Macaca fascicularis EGM_10509 tRNA-nucleotidyltransferase 1, mitochondrial

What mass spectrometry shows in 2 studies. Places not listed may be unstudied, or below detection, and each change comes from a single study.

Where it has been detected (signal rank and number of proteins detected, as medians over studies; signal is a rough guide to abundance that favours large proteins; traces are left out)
• spinal cord; rank 1700 of 5200 (1 study)
• cerebral cortex; rank 2000 of 5300 (1 study)
• liver; rank 2000 of 4300 (1 study)